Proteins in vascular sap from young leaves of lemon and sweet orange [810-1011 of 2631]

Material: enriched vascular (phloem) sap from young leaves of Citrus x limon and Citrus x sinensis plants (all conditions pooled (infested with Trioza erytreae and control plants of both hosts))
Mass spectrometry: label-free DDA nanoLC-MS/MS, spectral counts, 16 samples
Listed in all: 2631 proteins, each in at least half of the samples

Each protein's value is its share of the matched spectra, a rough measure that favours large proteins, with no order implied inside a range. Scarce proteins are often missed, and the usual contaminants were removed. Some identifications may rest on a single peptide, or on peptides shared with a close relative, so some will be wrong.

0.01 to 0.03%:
Uncharacterized protein (CISIN_1g000083mg)
Clustered mitochondria protein homolog (CISIN_1g000589mg)
CPSF_A domain-containing protein (CISIN_1g000944mg)
Suppressor of forked domain-containing protein (CISIN_1g0010601mg)
Anaphase-promoting complex subunit 4 WD40 domain-containing protein (CISIN_1g0012242mg)
Piwi domain-containing protein (CISIN_1g0014661mg)
U-box domain-containing protein (CISIN_1g001583mg)
Sec23/Sec24 trunk domain-containing protein (CISIN_1g0017201mg)
AP-2 complex subunit alpha (CISIN_1g001845mg)
Alpha-1,4 glucan phosphorylase (CISIN_1g0018791mg)
Ketose-bisphosphate aldolase class-II family protein (CISIN_1g0019733mg)
Clp R domain-containing protein (CISIN_1g002068mg)
AP-4 complex subunit epsilon (CISIN_1g002083mg)
phosphoenolpyruvate carboxylase (CISIN_1g002112mg)
Malectin domain-containing protein (CISIN_1g0025621mg)
Adaptin_N domain-containing protein (CISIN_1g0029001mg)
BED-type domain-containing protein (CISIN_1g002915mg)
Aamy domain-containing protein (CISIN_1g0032301mg)
Glyco_hyd_65N_2 domain-containing protein (CISIN_1g003571mg)
Peptidase M16 N-terminal domain-containing protein (CISIN_1g0037001mg)
Heat shock protein 90 (CISIN_1g0038272mg)
K Homology domain-containing protein (CISIN_1g003933mg)
CoA carboxyltransferase C-terminal domain-containing protein (CISIN_1g004120mg)
Beta-galactosidase (CISIN_1g004219mg)
Vesicle-fusing ATPase (CISIN_1g004550mg)
Delta-1-pyrroline-5-carboxylate synthase (CISIN_1g004665mg)
AMP-binding domain-containing protein (CISIN_1g0048601mg)
SAP domain-containing protein (CISIN_1g004904mg)
MI domain-containing protein (CISIN_1g005187mg)
Inhibitor I9 domain-containing protein (CISIN_1g0053342mg)
D-3-phosphoglycerate dehydrogenase (CISIN_1g006212mg)
Glyco_hydro_35 domain-containing protein (CISIN_1g0063011mg)
phosphoenolpyruvate carboxykinase (ATP) (CISIN_1g0064861mg)
Purple acid phosphatase (CISIN_1g0071332mg)
Asparagine synthetase [glutamine-hydrolyzing] (CISIN_1g007799mg)
Pyruvate kinase (CISIN_1g008112mg)
GMC_OxRdtase_N domain-containing protein (CISIN_1g0081632mg)
Eukaryotic translation initiation factor 3 subunit D (CISIN_1g008215mg)
Glutathione synthetase (CISIN_1g008309mg)
Thiaminase-2/PQQC domain-containing protein (CISIN_1g008479mg)
TPR_REGION domain-containing protein (CISIN_1g008730mg)
T-complex protein 1 subunit epsilon (CISIN_1g009425mg)
T-complex protein 1 subunit zeta (CISIN_1g0094261mg)
PFK domain-containing protein (CISIN_1g0098041mg)
Oxalate--CoA ligase (CISIN_1g009867mg)
K Homology domain-containing protein (CISIN_1g009973mg)
Beta-amylase (CISIN_1g010067mg)
Peptidase A1 domain-containing protein (CISIN_1g010129mg)
Inos-1-P_synth domain-containing protein (CISIN_1g010460mg)
Peptidase A1 domain-containing protein (CISIN_1g010486mg)
X8 domain-containing protein (CISIN_1g010782mg)
UDP-N-acetylglucosamine pyrophosphorylase (CISIN_1g010950mg)
alpha-L-fucosidase (CISIN_1g011170mg)
Histidinol dehydrogenase (CISIN_1g0114111mg)
Glyco_18 domain-containing protein (CISIN_1g011487mg)
UDP-glucose 6-dehydrogenase (CISIN_1g011650mg)
Amidohydro-rel domain-containing protein (CISIN_1g011766mg)
Peptidase A1 domain-containing protein (CISIN_1g011804mg)
acetylornithine transaminase (CISIN_1g012363mg)
ThiF domain-containing protein (CISIN_1g0124842mg)
Omega-hydroxypalmitate O-feruloyl transferase (CISIN_1g012689mg)
FAS1 domain-containing protein (CISIN_1g013434mg)
Acyl-CoA oxidase/dehydrogenase middle domain-containing protein (CISIN_1g013626mg)
PPIase cyclophilin-type domain-containing protein (CISIN_1g013730mg)
PEROXIDASE_4 domain-containing protein (CISIN_1g013829mg)
GHMP_kinases_N domain-containing protein (CISIN_1g0138341mg)
AMP-binding domain-containing protein (CISIN_1g013869mg)
Bulb-type lectin domain-containing protein (CISIN_1g013934mg)
Ubiquitin-like domain-containing protein (CISIN_1g014118mg)
Peptidase A1 domain-containing protein (CISIN_1g014185mg)
RRM domain-containing protein (CISIN_1g014397mg)
Mg-protoporphyrin IX chelatase (CISIN_1g014510mg)
Calreticulin (CISIN_1g014803mg)
Aldo_ket_red domain-containing protein (CISIN_1g014906mg)
Alpha-galactosidase (CISIN_1g014963mg)
Isovaleryl-CoA dehydrogenase, mitochondrial (CISIN_1g014993mg)
NTP_transferase domain-containing protein (CISIN_1g0152591mg)
Semialdhyde_dh domain-containing protein (CISIN_1g015441mg)
RRM domain-containing protein (CISIN_1g015468mg)
Metallophos domain-containing protein (CISIN_1g015684mg)
Aminotran_5 domain-containing protein (CISIN_1g0157291mg)
Aminotran_1_2 domain-containing protein (CISIN_1g015768mg)
fructokinase (CISIN_1g015777mg)
NADPH-protochlorophyllide oxidoreductase (CISIN_1g015844mg)
Oxidored_FMN domain-containing protein (CISIN_1g015862mg)
T-complex protein 1 subunit alpha (CISIN_1g015935mg)
transaldolase (CISIN_1g016178mg)
Epimerase domain-containing protein (CISIN_1g0163702mg)
3'(2'),5'-bisphosphate nucleotidase (CISIN_1g0165561mg)
Peroxidase (CISIN_1g017040mg)
Actin (CISIN_1g017102mg)
Methylthioribose-1-phosphate isomerase (CISIN_1g017293mg)
Isocitrate dehydrogenase (CISIN_1g017413mg)
diaminopimelate epimerase (CISIN_1g0179202mg)
Aha1_N domain-containing protein (CISIN_1g018146mg)
Thioredoxin domain-containing protein (CISIN_1g018164mg)
Amidase domain-containing protein (CISIN_1g018200mg)
Lipase_GDSL domain-containing protein (CISIN_1g018227mg)
Uncharacterized protein (CISIN_1g0186492mg)
Aldo_ket_red domain-containing protein (CISIN_1g019147mg)
PABS domain-containing protein (CISIN_1g019187mg)
PKS_ER domain-containing protein (CISIN_1g019332mg)
Epimerase domain-containing protein (CISIN_1g020110mg)
Aspartokinase (CISIN_1g020132mg)
DUF7910 domain-containing protein (CISIN_1g020265mg)
ribose-phosphate diphosphokinase (CISIN_1g020390mg)
Glycoside hydrolase family 31 TIM barrel domain-containing protein (CISIN_1g020492mg)
AB hydrolase-1 domain-containing protein (CISIN_1g0212822mg)
NmrA domain-containing protein (CISIN_1g021596mg)
MOSC domain-containing protein (CISIN_1g021930mg)
RmlD_sub_bind domain-containing protein (CISIN_1g022112mg)
Transcription factor Pur-alpha 1 (CISIN_1g022247mg)
Ribosomal_L18_c domain-containing protein (CISIN_1g022424mg)
AB hydrolase-1 domain-containing protein (CISIN_1g022603mg)
inorganic diphosphatase (CISIN_1g022875mg)
DAHP_synth_1 domain-containing protein (CISIN_1g022892mg)
Uncharacterized protein (CISIN_1g023107mg)
ribulose-phosphate 3-epimerase (CISIN_1g0235031mg)
Serine carboxypeptidase S28 family protein (CISIN_1g023602mg)
Pyrroline-5-carboxylate reductase (CISIN_1g023866mg)
(21S)-21-acetoxyl-apo-melianone synthase SDR (CISIN_1g024125mg)
Iso_dh domain-containing protein (CISIN_1g024132mg)
Lectin_legB domain-containing protein (CISIN_1g024176mg)
Proliferating cell nuclear antigen (CISIN_1g024527mg)
14_3_3 domain-containing protein (CISIN_1g024539mg)
CBM-cenC domain-containing protein (CISIN_1g0246272mg)
(21S)-21-acetoxyl-apo-melianone synthase SDR (CISIN_1g024752mg)
14_3_3 domain-containing protein (CISIN_1g024800mg)
ornithine carbamoyltransferase (CISIN_1g024871mg)
40S ribosomal protein S3a (CISIN_1g024879mg)
Branched-chain-amino-acid aminotransferase (CISIN_1g0250841mg)
DUF3700 domain-containing protein (CISIN_1g025251mg)
(21S)-21-acetoxyl-apo-melianone synthase SDR (CISIN_1g025273mg)
14_3_3 domain-containing protein (CISIN_1g025437mg)
Gnk2-homologous domain-containing protein (CISIN_1g025954mg)
Lactoylglutathione lyase (CISIN_1g0260302mg)
DLH domain-containing protein (CISIN_1g026476mg)
PsbP domain-containing protein (CISIN_1g026608mg)
DJ-1_PfpI domain-containing protein (CISIN_1g0268311mg)
Nucleoside diphosphate kinase (CISIN_1g026906mg)
Heme-binding protein 2 (CISIN_1g026987mg)
Glutathione peroxidase (CISIN_1g027134mg)
Ferredoxin-like protein (CISIN_1g027565mg)
HAGH_C domain-containing protein (CISIN_1g0276991mg)
glutathione transferase (CISIN_1g027727mg)
glutathione transferase (CISIN_1g0277371mg)
DSBA domain-containing protein (CISIN_1g027879mg)
adenylate kinase (CISIN_1g028031mg)
Proteasome beta subunit C-terminal domain-containing protein (CISIN_1g029142mg)
40S ribosomal protein S7 (CISIN_1g029530mg)
Phytocyanin domain-containing protein (CISIN_1g029725mg)
AAI domain-containing protein (CISIN_1g029795mg)
Ribosomal_L18e/L15P domain-containing protein (CISIN_1g029841mg)
CS domain-containing protein (CISIN_1g030007mg)
Phytocyanin domain-containing protein (CISIN_1g030021mg)
ADP-ribosylation factor (CISIN_1g030191mg)
Bet v I/Major latex protein domain-containing protein (CISIN_1g030202mg)
Uncharacterized protein (CISIN_1g0310771mg)
VOC domain-containing protein (CISIN_1g031118mg)
Nascent polypeptide-associated complex subunit beta (CISIN_1g031135mg)
Usp domain-containing protein (CISIN_1g031168mg)
TRASH domain-containing protein (CISIN_1g031205mg)
Bet_v_1 domain-containing protein (CISIN_1g031651mg)
40S ribosomal protein S15 (CISIN_1g031659mg)
Peptidylprolyl isomerase (CISIN_1g031781mg)
Ribosomal_L28e domain-containing protein (CISIN_1g031911mg)
40S ribosomal protein S16 (CISIN_1g032049mg)
SHMT domain-containing protein (CISIN_1g032233mg)
ADF-H domain-containing protein (CISIN_1g032504mg)
Thioredoxin (CISIN_1g033426mg)
Ribosomal_S10 domain-containing protein (CISIN_1g0334821mg)
Peptidylprolyl isomerase (CISIN_1g033778mg)
40S ribosomal protein S25 (CISIN_1g033932mg)
Translation elongation factor EF1B beta/delta subunit guanine nucleotide exchange domain-containing protein (CISIN_1g034296mg)
Sulfotransferase (CISIN_1g036194mg)
Protein kinase domain-containing protein (CISIN_1g036334mg)
PKS_ER domain-containing protein (CISIN_1g036416mg)
PMSR domain-containing protein (CISIN_1g036991mg)
Phosphatidylinositol-3,4,5-trisphosphate 3-phosphatase (CISIN_1g037030mg)
40S ribosomal protein S8 (CISIN_1g037330mg)
Transferring glycosyl group transferase (CISIN_1g037407mg)
UDP-arabinopyranose mutase (CISIN_1g039651mg)
ABC transporter E family member 2 (CISIN_1g040300mg)
Uncharacterized protein (CISIN_1g040351mg)
Peptidase A1 domain-containing protein (CISIN_1g040810mg)
glutathione transferase (CISIN_1g041305mg)
Uncharacterized protein (CISIN_1g041416mg)
Aldo_ket_red domain-containing protein (CISIN_1g0438232mg)
Uncharacterized protein (CISIN_1g044166mg)
Glyco_hydro_18 domain-containing protein (CISIN_1g044801mg)
60S ribosomal protein L37a (CISIN_1g044880mg)
GAE domain-containing protein (CISIN_1g0450231mg)
Glycosyltransferase (CISIN_1g045267mg)
Ribosomal_L7Ae domain-containing protein (CISIN_1g047379mg)
KOW domain-containing protein (CISIN_1g047565mg)
Aldose 1-epimerase (CISIN_1g0479222mg)
methylcrotonoyl-CoA carboxylase (CISIN_1g048389mg)
Probable 6-phosphogluconolactonase (CISIN_1g048634mg)
ABC transporter domain-containing protein (CISIN_1g048654mg)
Expansin (EXP2)
ATP-dependent 6-phosphofructokinase (PFK)
PS1 reaction center subunit III (psaE)